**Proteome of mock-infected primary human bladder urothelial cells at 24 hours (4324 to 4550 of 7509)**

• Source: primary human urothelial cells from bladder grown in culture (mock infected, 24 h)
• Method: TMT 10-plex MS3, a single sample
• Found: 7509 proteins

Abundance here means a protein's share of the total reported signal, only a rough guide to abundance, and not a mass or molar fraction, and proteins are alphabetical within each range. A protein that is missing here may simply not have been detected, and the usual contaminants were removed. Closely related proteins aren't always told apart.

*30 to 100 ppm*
• AAMDC – Mth938 domain-containing protein [E9PR47]
• ABHD12 – Lysophosphatidylserine lipase ABHD12 [Q8N2K0]
• ABL2 – Tyrosine-protein kinase ABL2 [P42684]
• ADISSP – Adipose-secreted signaling protein [Q9GZN8]
• ADNP2 – Activity-dependent neuroprotector homeobox protein 2 [Q6IQ32]
• AGPAT3 – 1-acyl-sn-glycerol-3-phosphate acyltransferase gamma [Q9NRZ7]
• AKAP10 – A-kinase anchor protein 10, mitochondrial [O43572]
• APAF1 – Apoptotic protease-activating factor 1 [O14727]
• ARL15 – ADP-ribosylation factor-like protein 15 [Q9NXU5]
• ARL2 – ADP-ribosylation factor-like protein 2 [P36404]
• ARL6IP4 – ADP-ribosylation factor-like protein 6-interacting protein 4 [Q66PJ3]
• ARL8B – ADP-ribosylation factor-like protein 8B [Q9NVJ2]
• ARMCX3 – Armadillo repeat-containing X-linked protein 3 [Q9UH62]
• ASPSCR1 – Tether containing UBX domain for GLUT4 [Q9BZE9]
• ATG2B – Autophagy-related protein 2 homolog B [Q96BY7]
• ATP12A – Potassium-transporting ATPase alpha chain 2 [P54707]
• ATP5ME – ATP synthase F(0) complex subunit e, mitochondrial [P56385]
• BCAT2 – Branched-chain-amino-acid aminotransferase, mitochondrial [M0QXF9]
• BLM – RecQ-like DNA helicase BLM [P54132]
• BLTP2 – Bridge-like lipid transfer protein family member 2 [Q14667]
• BPGM – Bisphosphoglycerate mutase [P07738]
• BRAF – Serine/threonine-protein kinase B-raf [P15056]
• BRPF1 – Peregrin [P55201]
• C2CD2 – C2 domain-containing protein 2 [Q9Y426]
• CAAP1 – Caspase activity and apoptosis inhibitor 1 [Q9H8G2]
• CABIN1 – Calcineurin-binding protein cabin-1 [Q9Y6J0]
• CACTIN – Splicing factor Cactin [Q8WUQ7]
• CASP7 – Caspase-7 [P55210]
• CCNT2 – Cyclin-T2 [O60583]
• CD151 – CD151 antigen [P48509]
• CDK5 – Cyclin-dependent kinase 5 [Q00535]
• CENPC – Centromere protein C [Q03188]
• CEP135 – Centrosomal protein of 135 kDa [Q66GS9]
• CEP85 – Centrosomal protein of 85 kDa [Q6P2H3]
• CES2 – Cocaine esterase [O00748]
• CHMP4C – Charged multivesicular body protein 4c [Q96CF2]
• COX7C – Cytochrome c oxidase subunit 7C, mitochondrial [P15954]
• CRELD2 – Protein disulfide isomerase CRELD2 [Q6UXH1]
• CTIF – CBP80/20-dependent translation initiation factor [O43310]
• DAG1 – Dystroglycan 1 [Q14118]
• DCTPP1 – dCTP pyrophosphatase 1 [Q9H773]
• DENND2B – DENN domain-containing protein 2B [P78524]
• DENND4A – C-myc promoter-binding protein [Q7Z401]
• DMAC2 – Distal membrane-arm assembly complex protein 2 [Q9NW81]
• DNAJC19 – Mitochondrial import inner membrane translocase subunit TIM14 [Q96DA6]
• DNTTIP1 – Deoxynucleotidyltransferase terminal-interacting protein 1 [Q9H147]
• DOCK6 – Dedicator of cytokinesis protein 6 [Q96HP0]
• DPY19L1 – Protein C-mannosyl-transferase DPY19L1 [Q2PZI1]
• DSCC1 – Sister chromatid cohesion protein DCC1 [Q9BVC3]
• DUSP12 – Dual specificity protein phosphatase 12 [Q9UNI6]
• DUSP3 – Dual specificity protein phosphatase 3 [P51452]
• ECE1 – Endothelin-converting enzyme 1 [P42892]
• EIF1AD – Probable RNA-binding protein EIF1AD [Q8N9N8]
• ELMOD2 – ELMO domain-containing protein 2 [Q8IZ81]
• EMC8 – ER membrane protein complex subunit 8 [O43402]
• ENTPD5 – Nucleoside diphosphate phosphatase ENTPD5 [O75356]
• EURL – Protein EURL homolog [Q9NYK6]
• EXOC6 – Exocyst complex component 6 [Q8TAG9]
• FBXL20 – F-box/LRR-repeat protein 20 [Q96IG2]
• FBXO6 – F-box only protein 6 [Q9NRD1]
• FOXK2 – Forkhead box protein K2 [Q01167]
• GABPA – GA-binding protein alpha chain [Q06546]
• GALNT6 – Polypeptide N-acetylgalactosaminyltransferase 6 [Q8NCL4]
• GDAP2 – Ganglioside-induced differentiation-associated protein 2 [Q9NXN4]
• GMEB2 – Glucocorticoid modulatory element-binding protein 2 [Q9UKD1]
• GMIP – GEM-interacting protein [Q9P107]
• GNA12 – Guanine nucleotide-binding protein subunit alpha-12 [Q03113]
• GOLM2 – Protein GOLM2 [Q6P4E1]
• GOSR2 – Golgi SNAP receptor complex member 2 [E7EQ34]
• GRAMD1A – GRAM domain-containing protein 1A [M0QZ12]
• H6PD – GDH/6PGL endoplasmic bifunctional protein [O95479]
• HECTD4 – Probable E3 ubiquitin-protein ligase HECTD4 [F8VWT9]
• HIF1AN – Hypoxia-inducible factor 1-alpha inhibitor [Q9NWT6]
• HINT2 – Adenosine 5'-monophosphoramidase HINT2 [Q9BX68]
• HIVEP2 – Transcription factor HIVEP2 [P31629]
• HLA-E – HLA class I histocompatibility antigen, alpha chain E [P13747]
• HM13 – Signal peptide peptidase [Q8TCT9]
• HNMT – Histamine N-methyltransferase [P50135]
• HOMER1 – Homer protein homolog 1 [Q86YM7]
• HS1BP3 – HCLS1-binding protein 3 [Q53T59]
• IAH1 – Isoamyl acetate-hydrolyzing esterase 1 homolog [Q2TAA2]
• IFT172 – Intraflagellar transport protein 172 homolog [Q9UG01]
• IMP4 – U3 small nucleolar ribonucleoprotein protein IMP4 [Q96G21]
• INPP4A – Inositol polyphosphate-4-phosphatase type I A [Q96PE3]
• IPO8 – Importin-8 [O15397]
• ISG20L2 – Interferon-stimulated 20 kDa exonuclease-like 2 [Q9H9L3]
• ITPKB – Inositol-trisphosphate 3-kinase B [P27987]
• KANK2 – KN motif and ankyrin repeat domain-containing protein 2 [Q63ZY3]
• KHDC4 – KH homology domain-containing protein 4 [Q7Z7F0]
• KIAA1191 – Putative monooxygenase p33MONOX [Q96A73]
• KIF3C – Kinesin-like protein KIF3C [O14782]
• KIFC3 – Kinesin-like protein KIFC3 [Q9BVG8]
• KTI12 – Protein KTI12 homolog [Q96EK9]
• L3MBTL3 – Lethal(3)malignant brain tumor-like protein 3 [Q96JM7]
• LARP6 – La-related protein 6 [Q9BRS8]
• LIN7A – Protein lin-7 homolog A [O14910]
• LRATD2 – Protein LRATD2 [Q96KN1]
• LRIF1 – Ligand-dependent nuclear receptor-interacting factor 1 [Q5T3J3]
• LRP8 – Low-density lipoprotein receptor-related protein 8 [Q14114]
• LRRC1 – Leucine-rich repeat-containing protein 1 [Q9BTT6]
• LRRC41 – Leucine-rich repeat-containing protein 41 [Q15345]
• LSM12 – Protein LSM12 [Q3MHD2]
• LTBP2 – Latent-transforming growth factor beta-binding protein 2 [Q14767]
• LYPD3 – Ly6/PLAUR domain-containing protein 3 [O95274]
• M6PR – Cation-dependent mannose-6-phosphate receptor [P20645]
• MAP2K7 – Dual specificity mitogen-activated protein kinase kinase 7 [O14733]
• MAP3K5 – Mitogen-activated protein kinase kinase kinase 5 [Q99683]
• MASTL – Serine/threonine-protein kinase greatwall [Q96GX5]
• MCEE – Methylmalonyl-CoA epimerase, mitochondrial [Q96PE7]
• ME3 – NADP-dependent malic enzyme, mitochondrial [Q16798]
• MED31 – Mediator of RNA polymerase II transcription subunit 31 [Q9Y3C7]
• MGAT1 – Alpha-1,3-mannosyl-glycoprotein 2-beta-N-acetylglucosaminyltransferase [P26572]
• MGST1 – Microsomal glutathione S-transferase 1 [P10620]
• MR1 – Major histocompatibility complex class I-related protein 1 [Q95460]
• MRPL2 – Large ribosomal subunit protein uL2m [Q5T653]
• MRPL32 – Large ribosomal subunit protein bL32m [Q9BYC8]
• MRPL58 – Large ribosomal subunit protein mL62 [Q14197]
• MRPS16 – Small ribosomal subunit protein bS16m [Q9Y3D3]
• MT-ND1 – NADH-ubiquinone oxidoreductase chain 1 [P03886]
• MTSS1 – Protein MTSS 1 [O43312]
• MUL1 – Mitochondrial ubiquitin ligase activator of NFKB 1 [Q969V5]
• NAA16 – N-alpha-acetyltransferase 16, NatA auxiliary subunit [Q6N069]
• NAT1 – Arylamine N-acetyltransferase 1 [F5H5R8]
• NDC1 – Nucleoporin NDC1 [Q9BTX1]
• NDUFB8 – NADH dehydrogenase [ubiquinone] 1 beta subcomplex subunit 8, mitochondrial [O95169]
• NDUFS5 – NADH dehydrogenase [ubiquinone] iron-sulfur protein 5 [O43920]
• NECAP2 – Adaptin ear-binding coat-associated protein 2 [Q9NVZ3]
• NFATC2IP – NFATC2-interacting protein [Q8NCF5]
• NME3 – Nucleoside diphosphate kinase 3 [Q13232]
• NPAT – Protein NPAT [Q14207]
• NSMAF – Protein FAN [Q92636]
• NTMT1 – N-terminal Xaa-Pro-Lys N-methyltransferase 1 [Q9BV86]
• NUBP2 – Cytosolic Fe-S cluster assembly factor NUBP2 [Q9Y5Y2]
• NUDT2 – Bis(5'-nucleosyl)-tetraphosphatase [asymmetrical] [P50583]
• NUFIP1 – FMR1-interacting protein NUFIP1 [Q9UHK0]
• NUP42 – Nucleoporin NUP42 [O15504]
• OGN – Mimecan [P20774]
• ORC2 – Origin recognition complex subunit 2 [Q13416]
• ORC4 – Origin recognition complex subunit 4 [O43929]
• OSGEP – tRNA N6-adenosine threonylcarbamoyltransferase [Q9NPF4]
• P3H4 – Endoplasmic reticulum protein SC65 [Q92791]
• PAIP1 – Polyadenylate-binding protein-interacting protein 1 [Q9H074]
• PAN3 – PAN2-PAN3 deadenylation complex subunit PAN3 [Q58A45]
• PDLIM2 – PDZ and LIM domain protein 2 [Q96JY6]
• PDP1 – [Pyruvate dehydrogenase [acetyl-transferring]]-phosphatase 1, mitochondrial [Q9P0J1]
• PDZRN3 – E3 ubiquitin-protein ligase PDZRN3 [Q9UPQ7]
• PELO – Protein pelota homolog [Q9BRX2]
• PFDN4 – Prefoldin subunit 4 [E9PQY2]
• PHLPP1 – PH domain leucine-rich repeat-containing protein phosphatase 1 [O60346]
• PIAS4 – E3 SUMO-protein ligase PIAS4 [Q8N2W9]
• PLEKHA6 – Pleckstrin homology domain-containing family A member 6 [Q5VTI5]
• POLR2H – DNA-directed RNA polymerases I, II, and III subunit RPABC3 [P52434]
• POLR3C – DNA-directed RNA polymerase III subunit RPC3 [Q9BUI4]
• PPP1R13B – Apoptosis-stimulating of p53 protein 1 [Q96KQ4]
• PPP1R9A – Neurabin-1 [Q9ULJ8]
• PQBP1 – Polyglutamine-binding protein 1 [O60828]
• PRCP – Lysosomal Pro-X carboxypeptidase [P42785]
• PRELP – Prolargin [P51888]
• PRIM1 – DNA primase small subunit [P49642]
• PRPF38B – Pre-mRNA-splicing factor 38B [Q5VTL8]
• PRSS23 – Serine protease 23 [O95084]
• PTEN – Phosphatidylinositol 3,4,5-trisphosphate 3-phosphatase and dual-specificity protein phosphatase PTEN [P60484]
• PUDP – Pseudouridine-5'-phosphatase [Q08623]
• R3HCC1 – R3H and coiled-coil domain-containing protein 1 [Q9Y3T6]
• RAB20 – Ras-related protein Rab-20 [Q9NX57]
• RAB43 – Ras-related protein Rab-43 [Q86YS6]
• RAB9A – Ras-related protein Rab-9A [P51151]
• RASA3 – Ras GTPase-activating protein 3 [Q14644]
• RBM18 – Probable RNA-binding protein 18 [Q96H35]
• RBM3 – RNA-binding protein 3 [P98179]
• RBM45 – RNA-binding protein 45 [Q8IUH3]
• RGS10 – Regulator of G-protein signaling 10 [O43665]
• RIPK4 – Receptor-interacting serine/threonine-protein kinase 4 [P57078]
• RMND5A – E3 ubiquitin-protein transferase RMND5A [Q9H871]
• RNF167 – E3 ubiquitin-protein ligase RNF167 [Q9H6Y7]
• ROBO1 – Roundabout homolog 1 [Q9Y6N7]
• RPS6KA4 – Ribosomal protein S6 kinase alpha-4 [O75676]
• RPS6KA5 – Ribosomal protein S6 kinase alpha-5 [O75582]
• RPUSD4 – Pseudouridylate synthase RPUSD4, mitochondrial [Q96CM3]
• RRP36 – Ribosomal RNA processing protein 36 homolog [Q96EU6]
• RSRC1 – Serine/Arginine-related protein 53 [Q96IZ7]
• SDSL – Serine dehydratase-like [Q96GA7]
• SLC6A8 – Sodium- and chloride-dependent creatine transporter 1 [P48029]
• SMARCAL1 – SWI/SNF-related matrix-associated actin-dependent regulator of chromatin subfamily A-like protein 1 [Q9NZC9]
• SNIP1 – Smad nuclear-interacting protein 1 [Q8TAD8]
• SNTB1 – Beta-1-syntrophin [Q13884]
• SPG21 – Maspardin [Q9NZD8]
• SPPL2A – Signal peptide peptidase-like 2A [Q8TCT8]
• SRA1 – Steroid receptor RNA activator 1 [Q9HD15]
• SRXN1 – Sulfiredoxin-1 [Q9BYN0]
• STK17A – Serine/threonine-protein kinase 17A [Q9UEE5]
• STX18 – Syntaxin-18 [Q9P2W9]
• STX4 – Syntaxin-4 [Q12846]
• STX8 – Syntaxin-8 [Q9UNK0]
• SUMO1 – Small ubiquitin-related modifier 1 [B8ZZN6]
• TAP2 – Antigen peptide transporter 2 [Q03519]
• TAPBP – Tapasin [O15533]
• TBC1D10B – TBC1 domain family member 10B [Q4KMP7]
• TBCEL – Tubulin-specific chaperone cofactor E-like protein [Q5QJ74]
• TCIRG1 – V-type proton ATPase 116 kDa subunit a 3 [Q13488]
• TFCP2 – Alpha-globin transcription factor CP2 [Q12800]
• TGFB1I1 – Transforming growth factor beta-1-induced transcript 1 protein [O43294]
• TIMM17B – Mitochondrial import inner membrane translocase subunit Tim17-B [O60830]
• TMEM126A – Transmembrane protein 126A [Q9H061]
• TMEM131 – Transmembrane protein 131 [Q92545]
• TOR1A – Torsin-1A [O14656]
• TSEN54 – tRNA-splicing endonuclease subunit Sen54 [Q7Z6J9]
• TSPYL1 – Testis-specific Y-encoded-like protein 1 [Q9H0U9]
• TST – Thiosulfate sulfurtransferase [Q16762]
• TUBGCP6 – Gamma-tubulin complex component 6 [Q96RT7]
• UBE2C – Ubiquitin-conjugating enzyme E2 C [O00762]
• UFC1 – Ubiquitin-fold modifier-conjugating enzyme 1 [Q9Y3C8]
• UGGT2 – UDP-glucose:glycoprotein glucosyltransferase 2 [Q9NYU1]
• USP32 – Ubiquitin carboxyl-terminal hydrolase 32 [Q8NFA0]
• VPS13B – Intermembrane lipid transfer protein VPS13B [Q7Z7G8]
• VTI1B – Vesicle transport through interaction with t-SNAREs homolog 1B [Q9UEU0]
• WDR47 – WD repeat-containing protein 47 [O94967]
• WNT5A – Protein Wnt-5a [P41221]
• XXYLT1 – Xyloside xylosyltransferase 1 [Q8NBI6]
• YIPF3 – Protein YIPF3 [E7EQR8]
• YKT6 – Synaptobrevin homolog YKT6 [O15498]
• ZHX2 – Zinc fingers and homeoboxes protein 2 [Q9Y6X8]
• ZNF143 – Zinc finger protein 143 [P52747]
• ZNF280D – Zinc finger protein 280D [Q6N043]
• ZNHIT2 – Zinc finger HIT domain-containing protein 2 [Q9UHR6]
• ZNRD2 – Protein ZNRD2 [O60232]
• ZWILCH – Protein zwilch homolog [Q9H900]